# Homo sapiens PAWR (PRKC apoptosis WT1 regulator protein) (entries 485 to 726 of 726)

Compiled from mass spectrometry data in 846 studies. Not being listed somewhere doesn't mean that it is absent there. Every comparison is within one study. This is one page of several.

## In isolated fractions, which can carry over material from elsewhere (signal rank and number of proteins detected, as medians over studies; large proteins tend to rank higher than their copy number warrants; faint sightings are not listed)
  glioblastoma cells, mitochondria-associated membranes	#830 of 7500 (1 study)
  MDA-MB-231 cells, cytosol	#810 of 4200 (1 study)
  HAP1 cells, nucleus	#680 of 2400 (1 study)
  HEK293 cells, nucleoplasm	#900 of 4000 (1 study)
  MDA-MB-231 cells, membranes	#1100 of 4300 (1 study)
  cancer-associated fibroblasts, culture medium	#1100 of 4100 (1 study)
  ASC52telo cells, extracellular vesicles	#1100 of 3700 (1 study)
  iPSC-derived cardiac fibroblast matrix, decellularized extracellular matrix	#1700 of 5700 (1 study)
  A549 cells, early endosomes (Homo sapiens with Influenza A virus)	#1900 of 7400 (1 study)

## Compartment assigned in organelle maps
  cytosol	NCI-H2009 cells, HFFF2 cells, SGBS adipocytes
  cytoplasm	MRC-5 cells, liver
  cytosol, including cytoskeleton	HCC827 cells, U251 cells

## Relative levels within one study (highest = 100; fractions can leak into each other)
  kidney cancer cell lines 100, pleura cancer cell lines 95, prostate cancer cell lines 89, biliary tract cancer cell lines 84, down to autonomic ganglia cancer cell lines 20
  CAL-51 cells 100, HCC1143 cells 98, MCF7 cells 91, BT-20 cells 69, down to MDA-MB-157 cells 47
  MDA-MB-231 cells 100, SUM185PE cells 74, BT-549 cells 64, MDA-MB-468 cells 52, down to HCC2157 cells 33
  induced pluripotent stem cells 100, neural progenitor cells 40
  hepatic stellate cells 100, liver sinusoidal endothelial cells 12
  induced pluripotent stem cells 100, HT-29 cells 36, RKO cells 25
  ACHN cells 100, Caki-2 cells 80, Caki-1 cells 40, A-498 cells 24, down to ECRF24 cells 18
  A375 cells 100, SK-MEL-1 cells 96, RPMI-7951 cells 85, G-361 cells 74, down to SK-MEL-3 cells 35
  MN-60 cells 100, HAL-01 cells 93, Kasumi-2 cells 91, NALL-1 cells 82, down to COG-LL-394h cells 7
  CAL-33 cells 100, HEK293T cells 68, Jurkat cells 24, SK-N-AS cells 6
  RPE1 cells 100, HEK293T cells 25, HCT116 cells 21, U2OS cells 18
  Huh7 cells 100, PH5CH hepatocytes 99, SNU-182 cells 97, HuH-1 cells 61, down to SNU-387 cells 39
  MCF7 cells 100, SK-MEL-147 cells 74, NCI-H1975 cells 64, A431 cells 62, down to BLM cells 4
  cancer-associated fibroblasts culture medium 100, colorectal cancer cell lines culture medium 63, lung cancer cell lines culture medium 58, pancreatic cancer cell lines culture medium 40
  MIA PaCa-2 cells 100, SW1990 cells 100, HPAC cells 63, PANC-1 cells 45, down to Panc 10.05 cells 19
  A549 cells 100, U2OS cells 77, GAMG cells 64, MCF7 cells 57, down to Jurkat cells 4
  PH5CM-LTb1 cells 100, Huh7 cells 90, PH5CH cells 88, SNU-182 cells 87, down to SNU-387 cells 34
  pancreatic stellate cells 100, PANC-1 and stellate cell co-culture 45, PANC-1 cells 38
  pancreatic stellate cells 100, PANC-1 and stellate cell co-culture 38, PANC-1 cells 25
  SK-OV-3 cells 100, KURAMOCHI cells 99, JHOC-5 cells 50, NIH:OVCAR-3 cells 44, down to ES-2 cells 10
  fractions of neural stem cells: nucleus 100, whole 58, cytosol 40
  K562 cells 100, NOMO-1 cells 26

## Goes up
  human A673 Ewing sarcoma cells; 3D culture vs 2D adherent culture, control shGFP cells: 1.3× (n=3)
  human A673 Ewing sarcoma cells with doxycycline-inducible EWSR1-FLI1 shRNA; doxycycline-induced EWSR1-FLI1 knockdown vs untreated: 2.3× (n=3)
  human ASC/TERT1 adipose-derived mesenchymal stem cells carrying an empty vector; osteogenic induction for 14 days vs growth medium (day 0), mock control cells: 2.4× (n=3)
  human Calu-3 cells; SARS-CoV-2 infection (24 h) vs mock: 1.5× (n=3)
  human Calu-3 lung adenocarcinoma cells; alpha variant SARS-CoV-2 (7 days) vs not infected: 1.3× (n=3)
  patient-derived GNS166 glioma stem cells cultured as adherent neural stem cell cultures; 5 µM FRB44 vs untreated: 1.8× (n=4)
  human HCCLM3 hepatocellular carcinoma cells; TGFB1 (10 ng/mL, 48 h) vs untreated: 2.6× (n=3)
  human HEK293 cells; ATP5F1B knockout vs wild type: 1.7× (n=3)
  human HT-1080 cells; NCGC-6782 (1 µM, 24 h) vs DMSO: 1.7× (n=4)
  human hTERT RPE-1 retinal pigment epithelial cells; ionizing radiation-induced senescence vs proliferating cells: 1.6× (n=4)
  human iPSC-derived NGN2-induced glial-free excitatory neurons (igNeurons) differentiated from iPSCs; day 40 neurons vs undifferentiated iPSCs: 1.9× (n=3)
  human induced pluripotent stem cells 201B7 vs human dermal fibroblasts HDF1388 in culture; iPSC 201B7 vs parental dermal fibroblasts: 1.5× (n=3)
  decellularized extracellular matrix deposited by iPSC-derived cardiac fibroblasts; pro-fibrotic conditions (no bFGF, higher seeding density) vs control (bFGF): 2.5× (n=3)
  human K029A melanoma cells; chronic BRAF-inhibitor resistant vs parental, both DMSO-treated: 2.7× (n=3)
  human K029A melanoma cells; pitavastatin plus GGPP vs pitavastatin alone, in BRAF-inhibitor resistant cells: 2× (n=3)
  culture medium of human kidney PDGFRβ+ mesenchymal cells; TGF-β1 (96 h) vs untreated: 1.5× (n=3)
  human MCF10A cells; TGF-β1 (10 days) vs untreated: 1.4× (n=2)
  human MCF-7 breast cancer cells; FGF2 (24 h) vs control: 1.9× (n=3)
  human MCF-7 breast cancer cells; FGF4 (24 h) vs control: 1.5× (n=3)
  human MCF7 breast cancer cells; long-term estrogen-deprived (LTED) vs parental, both serum-starved and unstimulated: 1.8× (n=3)
  human MCF7 breast cancer cells; long-term estrogen-deprived (LTED) cells in their own estrogen-free medium vs parental cells in normal medium: 2.1× (n=3)
  human MDA-MB-231 breast cancer cells; Melbourne Medium vs conventional DMEM, both in 2D culture: 1.5× (n=4)
  human MDA-MB-231 breast cancer cells vs human MCF-10A breast epithelial cells; MDA-MB-231 triple-negative breast cancer cells vs non-tumorigenic MCF-10A cells: 1.5× (n=9)
  human MHH-ES-1 Ewing sarcoma cells with doxycycline-inducible EWSR1-FLI1 shRNA; doxycycline-induced EWSR1-FLI1 knockdown vs untreated: 1.8× (n=3)
  human PC-3 prostate cancer cells; long-term zinc treatment vs untreated: 2.1× (n=3)
  human induced pluripotent stem cell-derived retinal pigment epithelium monolayers; 12 h after enzymatic dissociation vs undissociated monolayer: 1.3× (n=3)
  human induced pluripotent stem cell-derived retinal pigment epithelium monolayers; 48 h after enzymatic dissociation vs undissociated monolayer: 1.4× (n=3)
  in vitro differentiated human SGBS adipocytes; 10 µM TBBPA vs DMSO (8 days): 1.6× (n=4)
  human SH-SY5Y neuroblastoma cells; differentiation for 10 days vs undifferentiated, wild type: quantified only in WT differentiated 10 (n=3)
  formalin-fixed paraffin-embedded soft tissue sarcoma tumours from patients; leiomyosarcoma vs undifferentiated pleomorphic sarcoma: 1.6× (n=10)
  human WI-38 fibroblast cells; aging vs control: 1.9×

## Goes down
  human A375 melanoma cells; CR-1-31-B (10 nM, 36 h) vs DMSO: 1.5× (n=4)
  human A549 lung carcinoma cells (lysate); actinomycin D + nutlin-3a vs untreated: 2.1× (n=3)
  adrenal gland tissue from children; adrenocortical tumour vs normal adrenal tissue: 3.7× (n=32)
  primary human brain astrocytes cultured from healthy cortical tissue; SARS-CoV-2 infection vs mock: 1.6× (n=3)
  primary human brain astrocytes cultured from healthy cortical tissue; HIV-1 and SARS-CoV-2 co-infection vs mock: 1.8× (n=3)
  primary B cells isolated from human peripheral blood and cultured; EBV infection (7 days) vs uninfected: 1.3× (n=3)
  primary B cells isolated from human peripheral blood and cultured; EBV infection (14 days) vs uninfected: 1.9× (n=3)
  primary B cells isolated from human peripheral blood and cultured; EBV infection (28 days) vs uninfected: 2.3× (n=3)
  human bone marrow-derived mesenchymal stromal cells expanded in culture; adipogenic differentiation (14 days) vs undifferentiated: 2.3× (n=5)
  brain organoids derived from human induced pluripotent stem cells; prototypic OROV BeAn infection vs mock: 3.6× (n=3)
  brain organoids derived from human induced pluripotent stem cells; novel reassortant OROV infection vs mock: 2.7× (n=3)
  human cerebral organoids derived from stem cells; day 25 vs day 0 of differentiation: 1.9× (n=4)
  human cerebral organoids derived from stem cells; day 43 vs day 0 of differentiation: 2.6× (n=4)
  human cerebral organoids derived from stem cells; day 70 vs day 0 of differentiation: 2.1× (n=4)
  human cerebral organoids derived from stem cells; day 120 vs day 0 of differentiation: 2.4× (n=4)
  human CHLA-25 Ewing sarcoma cells with doxycycline-inducible EWSR1-ERG shRNA; doxycycline-induced EWSR1-ERG knockdown vs untreated: 1.6× (n=3)
  human Daoy medulloblastoma cells; LIN28B siRNA vs non-targeting control siRNA: 1.5× (n=3)
  normal human dermal fibroblasts cultured in vitro; conversion into adipocyte-like cells vs non-converted fibroblasts: 4.7× (n=6)
  human neural stem cells differentiated in culture for 14 days vs human neural stem cells in culture; 14 days of differentiation (PBS) vs undifferentiated: 2.1× (n=3)
  human neocortex-derived neuroepithelial stem cell cultures; 30 days of differentiation vs undifferentiated stem cells: 1.9× (n=3)
  human neocortex-derived neuroepithelial stem cell cultures; 60 days of differentiation vs undifferentiated stem cells: 4.2× (n=3)
  human neocortex-derived neuroepithelial stem cell cultures; 90 days of differentiation vs undifferentiated stem cells: 4.3× (n=3)
  human neocortex-derived neuroepithelial stem cell cultures; 120 days of differentiation vs undifferentiated stem cells: 1.9× (n=2)
  adipocytes differentiated in culture from stromal vascular fraction cells of human subcutaneous adipose tissue; rosiglitazone vs solvent control: 3× (n=7)
  embryoid bodies differentiated from human hi12 iPSCs vs human hi12 induced pluripotent stem cells; embryoid bodies vs iPSCs: 1.4× (n=3)
  human EW-3 Ewing sarcoma cells with doxycycline-inducible EWSR1-ERG shRNA; doxycycline-induced EWSR1-ERG knockdown vs untreated: 1.7× (n=3)
  human GSC456 glioblastoma stem cells; YRDC knockdown vs control knockdown, both in high threonine medium: 1.4× (n=4)
  human HEK293 cells grown on galactose medium; HA-tagged Orf9b expression vs mock, in wild-type cells: quantified only in WT mock (n=4)
  CD34-positive hematopoietic stem cells from mobilized peripheral blood of healthy donors, expanded in vitro; 14 days on 2D polystyrene vs day 0: 1.9× (n=4)
  CD34-positive hematopoietic stem cells from mobilized peripheral blood of healthy donors, expanded in vitro; 14 days on 3D PDMS scaffolds vs day 0: 2.1× (n=4)
  human induced pluripotent stem cells undergoing hepatogenic differentiation; day 12 of hepatogenic differentiation vs day 0 undifferentiated: 3.4× (n=4)
  human induced pluripotent stem cells undergoing hepatogenic differentiation; day 12 of HC3X differentiation vs day 0 undifferentiated: 4.2× (n=4)
  human induced pluripotent stem cells undergoing hepatogenic differentiation; day 20 of HC3X differentiation vs day 0 undifferentiated: 3.1× (n=4)
  human HFF-1 foreskin fibroblasts; HCMV infection (72 h) vs mock, in wild-type cells: 1.8× (n=4)
  human HMC3 microglial cells; Torin2 (24 h) vs DMSO: 2.1× (n=3)
  human HT29 colorectal cancer cells; PHD2 and GSTP1 double knockout vs control: 1.5× (n=3)
  secretome (conditioned medium) of human Huh-7 cells; 5 uM alpha-amanitin (24 h) vs DMSO control: 1.4× (n=2)
  human hiPSC-derived Ngn2-induced neurons vs human hiPSCs; Ngn2-induced neurons (18 days) vs hiPSCs: 32× (n=2)
  human iPSC-derived NGN2-induced glutamatergic neurons; differentiation time point 10 vs time point 1: 3× (n=2)
  H9 human embryonic stem cells differentiating into induced neurons by NGN2 induction; day 1 vs day 0 of neuronal differentiation: 2.9× (n=2)
  H9 human embryonic stem cells differentiating into induced neurons by NGN2 induction; day 2 vs day 0 of neuronal differentiation: 4.8× (n=2)
  H9 human embryonic stem cells differentiating into induced neurons by NGN2 induction; day 4 vs day 0 of neuronal differentiation: 6.3× (n=2)
  H9 human embryonic stem cells differentiating into induced neurons by NGN2 induction; day 6 vs day 0 of neuronal differentiation: 11× (n=2); this study has 6 more such comparisons
  human iPSC-derived cells carrying doxycycline-inducible NGN2, cultured feeder-free; day 7 of neuronal induction vs undifferentiated iPSCs: 26× (n=3)
  human iPSC-derived cells carrying doxycycline-inducible NGN2, cultured feeder-free; day 14 of neuronal induction vs undifferentiated iPSCs: 16× (n=3)
  infrarenal abdominal aorta tissue from human adults; aneurysm tissue without thrombus vs control aorta: 5.8× (n=5)
  small extracellular vesicles from the supernatant of human iPSC-derived astrocytes; JC polyomavirus infection (day 21) vs mock infection: 1.5× (n=4)
  human KOLF2.1J iPSCs differentiated into neurons in culture; day 3 of neuronal differentiation vs undifferentiated iPSCs: 8.9× (n=5)
  human KOLF2.1J iPSCs differentiated into neurons in culture; day 7 of neuronal differentiation vs undifferentiated iPSCs: 110× (n=5)
  human KOLF2.1J iPSCs differentiated into neurons in culture; day 10 of neuronal differentiation vs undifferentiated iPSCs: 3500× (n=5)
  human KOLF2.1J iPSCs differentiated into neurons in culture; day 14 of neuronal differentiation vs undifferentiated iPSCs: quantified only in day 0 (n=5)
  human NGN3-inducible iPSC-derived neurons (NGN3m line) differentiated in culture; day 1 vs day 0 of doxycycline-induced NGN3 differentiation: 1.6× (n=3)
  human NGN3-inducible iPSC-derived neurons (NGN3m line) differentiated in culture; day 3 vs day 0 of doxycycline-induced NGN3 differentiation: 4.9× (n=3)
  human Ff-I01 iPSCs differentiated into hepatocyte-like cells in 2D culture; day 4 of differentiation vs day 0 iPSCs: 2.5× (n=2)
  human Ff-I01 iPSCs differentiated into hepatocyte-like cells in 2D culture; day 7 of differentiation vs day 0 iPSCs: 4× (n=3)
  human Ff-I01 iPSCs differentiated into hepatocyte-like cells in 2D culture; day 9 of differentiation vs day 0 iPSCs: 3.6× (n=3)
  human Ff-I01 iPSCs differentiated into hepatocyte-like cells in 2D culture; day 11 of differentiation vs day 0 iPSCs: 3.1× (n=3); this study has 3 more such comparisons
  human K029A melanoma cells; pitavastatin (24 h) vs DMSO, in BRAF-inhibitor resistant cells: 2.2× (n=3)
  chronically BRAF-inhibitor adapted human K029A melanoma cells; pitavastatin (24 h) vs DMSO, in LacZ-expressing cells: 2.1× (n=3)
  iPSC-derived kidney organoids at day 25 of differentiation; hypoxia (1% O2, 48 h) then 5-day normoxic recovery vs normoxia at day 25: 1.7× (n=4)
  immortalized human KM155C25 skeletal muscle satellite cells; differentiation day 2 (48 h) vs proliferating myoblasts (day -1): 1.4× (n=3)
  immortalized human KM155C25 skeletal muscle satellite cells; differentiation day 3 (72 h) vs proliferating myoblasts (day -1): 1.6× (n=3)
  immortalized human KM155C25 skeletal muscle satellite cells; differentiation day 4 (96 h) vs proliferating myoblasts (day -1): 1.6× (n=3)
  fresh-frozen tumour tissue from patients with liver or bile duct cancers; hepatocellular carcinoma vs intrahepatic cholangiocarcinoma on normal liver: 4.2× (n=6)
  human LUHMES cells differentiated towards neurons in culture; day 15 of differentiation vs day 0, wild type: quantified only in WT day 0 (n=3)
  human MCF-7 breast cancer cells FACS-sorted from 3D spheroids; co-culture with neural progenitor cells vs spheroids alone: 1.4× (n=4)
  human MDA-MB-231 breast cancer cells; palbociclib (7 days) vs DMSO, in serum-containing medium: 1.4× (n=2)
  human MiaPaCa-2 pancreatic cancer cells; FT709 (10 µM, 24 h) vs DMSO: 1.5× (n=6)
  human MM1.S multiple myeloma cells; dexamethasone plus spironolactone 10 µM vs solvent control: 1.5× (n=4)
  human iPSC-derived patterned motor neurons; differentiation time point 10 vs time point 1: 7.1× (n=2)
  primary human myotubes differentiated in culture from skeletal muscle myoblasts in serum-free medium; IGF1 supplementation vs none, day 3 of differentiation: 1.7× (n=4)
  primary human myotubes differentiated in culture from skeletal muscle myoblasts in serum-free medium; IGF1 supplementation vs none, day 5 of differentiation: 1.6× (n=4)
  primary human myotubes differentiated in culture from skeletal muscle myoblasts in serum-free medium; IGF1 supplementation vs none, day 7 of differentiation: 1.5× (n=4)
  primary human myotubes differentiated in culture from skeletal muscle myoblasts in serum-free medium; IGF1 supplementation vs none, day 8 of differentiation: 1.9× (n=4); this study has 3 more such comparisons
  neural progenitor cells differentiated from human induced pluripotent stem cells vs human induced pluripotent stem cells; neural progenitor cells vs pluripotent stem cells: 2.5× (n=6)
  3D neural stem cell spheroids derived from human SBAD2 iPSCs by neural induction vs human SBAD2 induced pluripotent stem cells; day 21 neural stem cells vs day 0 iPSCs: 11× (n=5)
  pancreatic cells differentiated in vitro from human embryonic stem cell line HUES8; day 59 duct-like organoids vs day 13 pancreatic progenitors: 1.4× (n=3)
  human PaTu-8902 pancreatic cancer cells; 500 nM brequinar (7 days) vs DMSO: 1.5× (n=3)
  human PaTu-8902 pancreatic cancer cells; 5 uM brequinar (7 days) vs DMSO: 1.7× (n=3)
  human PC3 prostate cancer cells vs human RWPE-1 benign prostate epithelial cells; PC3 prostate cancer cells vs benign RWPE-1 cells, both in MEM: 2.1× (n=3)
  human ReNcell neural stem cells differentiated into neurons; day 18 vs day 0 of neuronal induction, 3D culture: 1.7× (n=2)
  human RPE1 cells arrested in G1 with palbociclib; palbociclib alone (enlarged) vs palbociclib plus Torin1 for 6 days: 2× (n=3)
  human RWPE-1 benign prostate epithelial cells; KSFM vs MEM culture medium in RWPE-1 cells: 1.9× (n=3)
  human SEM B-cell acute lymphoblastic leukemia cells carrying an auxin-inducible degron on CTCF; CTCF degradation by IAA (24 h) vs untreated: 1.6× (n=3)
  human SEM B-cell acute lymphoblastic leukemia cells carrying an auxin-inducible degron on CTCF; CTCF degradation by IAA (48 h) vs untreated: 1.9× (n=3)
  in vitro differentiated human SGBS adipocytes; 10 µM TBBPS vs DMSO (8 days): 1.6× (n=4)
  in vitro differentiated human SGBS adipocytes; 10 µM TCBPS vs DMSO (8 days): 1.8× (n=4)
  full-thickness skin biopsies from leg wounds of healthy older adults; 2 days after wounding vs 1 day after wounding: 2.7× (n=14)
  full-thickness skin biopsies from leg wounds of healthy older adults; 7 days after wounding vs 1 day after wounding: 2.1× (n=14)
  human T-5H-FC#1 myxoid liposarcoma model cells transduced with lentiviral shRNA, grown as adherent monolayer cultures; GPX1 shRNA knockdown vs non-targeting control shRNA: 2.2× (n=3)
  intact dorsal forebrain-enriched telencephalic organoids grown from human H9 embryonic stem cells; day 60 vs day 40: 1.6× (n=3)
  intact dorsal forebrain-enriched telencephalic organoids grown from human H9 embryonic stem cells; day 90 vs day 60: 1.6× (n=3)
  human WaGa Merkel cell carcinoma cells; TA shRNA knockdown vs no knockdown, both with doxycycline for 9 days: quantified only in control (n=3)
  human WaGa Merkel cell carcinoma cells; TA shRNA knockdown vs wild type (10 days): 2.7× (n=3)

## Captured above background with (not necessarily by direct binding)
  anti-FLAG pull-downs from human 293FT cells; FLAG-SPSB1 pull-down vs empty vector pull-down: quantified only in SPSB1 bait (n=4)
  anti-HA pull-downs from human A549 cells expressing HA-tagged viral proteins; HA-SARS-CoV ORF9b pull-down vs control pull-down: 6.8× (n=4)
  StcE E447D mucin pull-downs from human Capan-2 pancreatic cancer cell lysate vs human Capan-2 pancreatic cancer cell lysate; StcE E447D pull-down vs unenriched lysate: 13× (n=3)
  anti-FLAG pull-downs from human DU145 cells; SpCas9-Flag pull-down vs negative control pull-down: 3.9× (n=3)
  anti-SOX11 or IgG co-immunoprecipitations from formaldehyde-crosslinked human Granta-519 mantle cell lymphoma cells; SOX11 antibody pull-down vs IgG control: quantified only in Granta SOX11 IP (n=3)
  pull-downs from human HBL-1 DLBCL cells; anti-BCL7A pull-down vs IgG pull-down, cells with wild-type BCL7A: 500× (n=2)
  pull-downs from human HBL-1 DLBCL cells; anti-BCL7A pull-down vs IgG pull-down, cells with mutant BCL7A: 460× (n=2)
  streptavidin pull-downs of biotinylated proteins from human HEK293 cells; APEX2-CFTR WT pull-down vs non-transfected cells: quantified only in APEX2-CFTR WT (n=3)
  antibody-guided proximity-labeling pull-downs from human HEK293T cells; anti-TOMM20 antibody vs control IgG: 5.8× (n=3)
  anti-FLAG pull-downs from human HEK293T cells expressing dCas9 and a CXCR4-targeting gRNA; MCP-BEL1-VP16x2 pull-down vs unfused MCP pull-down: quantified only in BEL1-VP16x2 (n=4)
  anti-FLAG pull-downs from human HEK293T cells expressing dCas9 and a CXCR4-targeting gRNA; MCP-VP16x2-BEL1 pull-down vs unfused MCP pull-down: quantified only in VP16x2-BEL1 (n=4)
  anti-FLAG pull-downs from human HEK293T cells expressing dCas9 and a CXCR4-targeting gRNA; MCP-VIRF2-ICP4-11-MLLx3 pull-down vs unfused MCP pull-down: quantified only in VIRF2-ICP4-MLLx3 (n=4)
  anti-AAK1 immunoprecipitates from human hTERT RPE1 cells; anti-AAK1 IP from wild-type vs AAK1 knockout cells: 7.2× (n=4)
  pull-downs from liver metastasis tumor tissue of a patient with rectal adenocarcinoma; anti-ORF1p pull-down vs mouse IgG pull-down, tumor tissue: quantified only in anti-ORF1p tumor (n=3)
  anti-MFN2 immunoprecipitations from human MShef11 embryonic stem cells vs anti-IgG control immunoprecipitations from human MShef11 embryonic stem cells; MFN2 pull-down vs IgG control pull-down, in wild-type cells: 3.6× (n=3)
  pull-downs from Krukenberg carcinoma tumor tissue (ovary) of a patient, second affinity capture set with RNasin; anti-ORF1p pull-down vs mouse IgG pull-down: quantified only in anti-ORF1p (n=3)
  streptavidin pull-downs from human SH-SY5Y cells stably expressing myc-APEX2-CCNF; APEX2-CCNF biotinylation with biotin-phenol vs without biotin-phenol: quantified only in with biotin-phenol (n=3)
  streptavidin pull-downs of biotin-phenol-labeled proteins from human UW228 medulloblastoma cells expressing FRS2 fusions; FRS2-APEX2 pull-down vs FRS2-mNeonGreen no-APEX control, in serum-free medium: 5.5× (n=3)

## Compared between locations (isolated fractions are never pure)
  Homo sapiens A549 cells; late vs early endosomes, infected without amphotericin B: 2.3× lower (n=3)
  guanidine-HCl extracts of thoracic aortic aneurysm tissue from patients; heparin cation exchange peak vs protein extract: 3.7× higher (n=4)
  Homo sapiens; blood outgrowth endothelial cells vs umbilical vein endothelial cells, both untreated: 2.2× higher (n=3)
  Homo sapiens; cultured fibroblasts vs cultured keratinocytes: 4.3× lower (n=5)
  Homo sapiens; fibroblasts vs embryonic stem cells: 2.9× lower (n=3)
  Homo sapiens; fibroblasts vs iPSCs: 1.5× lower (n=3)
  Homo sapiens; HepG2 cells vs PH5CH hepatocytes: 2× lower (n=3)
  Homo sapiens; HLE cells vs PH5CH hepatocytes: 1.8× lower (n=3)
  Homo sapiens; HT-29 cells vs iPSCs: 2.6× lower (n=3)
  Homo sapiens; hiPS cells vs HEK293 cells, both carrying inducible KRAB-dCas9: 11× higher (n=3)
  Homo sapiens; KURAMOCHI vs OVSAHO cells: 2.3× higher (n=6)
  Homo sapiens; KURAMOCHI vs NIHOVCAR3 cells: 2.1× higher (n=6)
  Homo sapiens; KURAMOCHI vs CAOV3 cells: 2.2× higher (n=6)
  human heart tissue biopsies from patients undergoing mitral valve surgery; left atrium vs left ventricle: 2× higher (n=3)
  human neural stem cells; nucleus vs whole cell input: 1.7× higher (n=4)
  human neural stem cells; nucleus vs cytosol: 2.4× higher (n=4)
  Homo sapiens; stroma vs tumor epithelium: 2.3× higher (n=15)
  Homo sapiens; PC3 vs 22RV1 cells, both vehicle controls in full medium: 3× lower (n=2)
  Homo sapiens; RKO cells vs iPSCs: 4× lower (n=3)
  Homo sapiens; fibroblast-like synoviocytes vs mesenchymal stromal cells: 3× lower (n=5)

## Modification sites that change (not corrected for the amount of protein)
  K136 acetylation (Q96IZ0): human HAP1 cells; MS-275 (3 µM, 24 h) vs untreated: 1.3× higher (n=3)
  K136 acetylation (Q96IZ0): human HAP1 cells; HDAC3 knockout with catalytically inactive HDAC3 vs wild type: 1.3× higher (n=3)
  S108 phosphorylation (Q96IZ0): human BL-2 Burkitt lymphoma cells; 30 min anti-IgM stimulation vs unstimulated, both with DMSO solvent: 3.3× higher (n=2)
  S108 phosphorylation (Q96IZ0): human cardiac myocytes (HCM) in culture; 10% serum (10 min) vs untreated: 10× higher (n=4)
  S108 phosphorylation (Q96IZ0): human DLD-1 cells; 10% serum (10 min) vs untreated: 88× higher (n=4)
  S108 phosphorylation (Q96IZ0): human PANC-1 pancreatic carcinoma cells; vvDD-IL2 vaccinia virus infection vs mock: 1.8× higher (n=4)
  S108 phosphorylation (Q96IZ0): human retinal pigment epithelial cells; okadaic acid vs untreated: 2.7× higher (n=3)
  S108 phosphorylation (Q96IZ0): human RPE1 epithelial cells; DYRK1B-SFB overexpression (doxycycline, 36 h) vs DYRK1B control line: 1.4× lower (n=2)
  S108 phosphorylation (Q96IZ0): human SW-480 colorectal adenocarcinoma cells; LB-100 (4 µM, 12 h) vs untreated: quantified only in LB-100 (n=4)
  S15 phosphorylation (Q96IZ0): human BT-474 cells; 10% serum (10 min) vs untreated: 8.1× lower (n=4)
  S162 phosphorylation (Q96IZ0): differentiated human SGBS adipocytes at day 12; 2 µM rosiglitazone vs solvent control: 4.1× lower (n=4)
  S228 phosphorylation (Q96IZ0): human ML-1 cells; 10% serum (10 min) vs untreated: 7.2× higher (n=4)
  S231 phosphorylation (Q96IZ0): washed blood platelets from healthy adult volunteers; CRP-XL (10 µg/ml, 5 min) vs resting: 3.6× higher (n=5)
  S231 phosphorylation (Q96IZ0): human BT-474 cells; 10% serum (10 min) vs untreated: 2.5× lower (n=4)
  S231 phosphorylation (Q96IZ0): left ventricle myocardium of adult humans; advanced heart failure vs non-failing control: 2.4× lower (n=8)
  S231 phosphorylation (Q96IZ0): human MCF7 breast cancer cells; palbociclib-resistant vs palbociclib-sensitive, both LTED in oestrogen-deprived medium: 4.6× higher (n=3)
  S231 phosphorylation (Q96IZ0): human OE19 oesophageal adenocarcinoma cells; lapatinib (24 h) vs DMSO: 2.8× lower (n=3)
  S231 phosphorylation (Q96IZ0): human PANC-1 pancreatic carcinoma cells; vvDD-IL2 vaccinia virus infection vs mock: 1.4× higher (n=4)
  S231 phosphorylation (Q96IZ0): human retinal pigment epithelial cells; USP7 inhibitor (2 h) vs untreated: 1.6× higher (n=3)
  S231 phosphorylation (Q96IZ0): human retinal pigment epithelial cells; USP7 inhibitor (4 h) vs untreated: 2.8× higher (n=2)
  S231 phosphorylation (Q96IZ0): human retinal pigment epithelial cells; okadaic acid vs untreated: 1.7× higher (n=3)
  S231 phosphorylation (Q96IZ0): human RPE1 epithelial cells; DYRK1B-SFB overexpression (doxycycline, 36 h) vs DYRK1B control line: 2.4× higher (n=2)
  S231 phosphorylation (Q96IZ0): human RPE-1 retinal pigment epithelial cells; DYRK1A(WT)-SFB overexpression vs parental: 1.3× lower (n=4)
  S231 phosphorylation (Q96IZ0): differentiated human SGBS adipocytes at day 12; 2 µM rosiglitazone vs solvent control: 1.5× higher (n=4)
  S231 phosphorylation (Q96IZ0): differentiated human SGBS adipocytes at day 12 vs human SGBS preadipocytes; differentiated adipocytes (solvent) vs preadipocytes: 2.7× lower (n=4)
  S231 phosphorylation (Q96IZ0): human SW-480 colorectal adenocarcinoma cells; LB-100 (4 µM, 12 h) vs untreated: 4.9× higher (n=4)
  S233 phosphorylation (Q96IZ0): human retinal pigment epithelial cells; USP7 inhibitor (2 h) vs untreated: 1.4× higher (n=3)
  S233 phosphorylation (Q96IZ0): human retinal pigment epithelial cells; USP7 inhibitor (4 h) vs untreated: 1.6× higher (n=2)
  S233 phosphorylation (Q96IZ0): human RPE-1 retinal pigment epithelial cells; DYRK1A(WT)-SFB overexpression vs parental: 1.4× higher (n=4)
  S233 phosphorylation (Q96IZ0): human RPE-1 retinal pigment epithelial cells; kinase-dead DYRK1A(K188R)-SFB vs wild-type DYRK1A-SFB overexpression: 1.6× lower (n=4)
  S259 phosphorylation (Q96IZ0): human BT-474 cells; 10% serum (10 min) vs untreated: 3.1× higher (n=4)
  S259 phosphorylation (Q96IZ0): human cardiac myocytes (HCM) in culture; 10% serum (10 min) vs untreated: 28× higher (n=4)
  S259 phosphorylation (Q96IZ0): human HaCaT cells; 10% serum (10 min) vs untreated: 54× higher (n=4)
  S259 phosphorylation (Q96IZ0): human ML-1 cells; 10% serum (10 min) vs untreated: 1.9× higher (n=4)
  S259 phosphorylation (Q96IZ0): differentiated human SGBS adipocytes at day 12; 2 µM rosiglitazone vs solvent control: 2.7× higher (n=4)
  S259 phosphorylation (Q96IZ0): differentiated human SGBS adipocytes at day 12 vs human SGBS preadipocytes; differentiated adipocytes (solvent) vs preadipocytes: 5.5× lower (n=4)
  S259 phosphorylation (Q96IZ0): human pluripotent stem cells differentiating into cerebral organoids; 8 days vs 0 min of differentiation: 2× higher (n=4)
  S259 phosphorylation (Q96IZ0): human WTC11 induced pluripotent stem cells in pluripotency medium; hypertonic shock for 5 min vs untreated control: 2.6× lower (n=4)
  T163 phosphorylation (Q96IZ0): differentiated human SGBS adipocytes at day 12; 2 µM rosiglitazone vs solvent control: 3× lower (n=4)
  T230 phosphorylation (Q96IZ0): human foreskin fibroblast HFF-1 cells; monkeypox virus infection (24 h) vs mock: quantified only in MPXV 24 h (n=5)
  T230 phosphorylation (Q96IZ0): human OE19 oesophageal adenocarcinoma cells; lapatinib (24 h) vs DMSO: 2.6× lower (n=3)
  T267 phosphorylation (Q96IZ0): human BL-2 Burkitt lymphoma cells; 30 min anti-IgM stimulation vs unstimulated, both with DMSO solvent: 1.6× higher (n=2)
  T267 phosphorylation (Q96IZ0): human retinal pigment epithelial cells; okadaic acid vs untreated: 1.9× higher (n=3)
  T8 phosphorylation (Q96IZ0): human DLD-1 cells; 10% serum (10 min) vs untreated: 13× higher (n=4)
  Y177 phosphorylation (Q96IZ0): human BL-2 Burkitt lymphoma cells; 30 min anti-IgM stimulation vs unstimulated, both with DMSO solvent: 2.9× higher (n=2)